## Hydroxyacylglutathione hydrolase, mitochondrial (HAGH) in Gallus gallus [Q5ZI23]

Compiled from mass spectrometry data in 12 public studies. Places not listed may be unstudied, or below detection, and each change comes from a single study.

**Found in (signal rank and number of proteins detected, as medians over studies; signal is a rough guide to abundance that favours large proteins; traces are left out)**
• breast muscle  rank 360 of 1300 (1 study)
• liver  rank 720 of 3300 (2 studies)
• upper beak epithelium  rank 720 of 1500 (1 study)
• brain  rank 1600 of 6300 (1 study)
• bursa of Fabricius (Gallus gallus with Reticuloendotheliosis virus)  rank 1600 of 5600 (1 study)
• DF-1 cells  rank 1200 of 2800 (1 study)
• egg tooth  rank 840 of 1400 (1 study)
• DF-1 cells (Gallus gallus with Infectious bursal disease virus)  rank 1200 of 2900 (1 study)
• embryonic fibroblasts  rank 1500 of 2300 (1 study)
• midbrain  rank 2500 of 5800 (1 study)
• DT40 cells  rank 3100 of 6100 (1 study)

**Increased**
• day 15 vs day 1 of chondrogenic culture — chondrogenic micromass cultures from chicken embryonic limb bud chondroprogenitor cells — 14x (n=3)
• day 6 vs day 1 of chondrogenic culture — chondrogenic micromass cultures from chicken embryonic limb bud chondroprogenitor cells — 5.9x (n=3)

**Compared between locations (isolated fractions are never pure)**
• migrasomes (collagen) vs cell body — Gallus gallus embryo cells — 1.7x lower (n=3)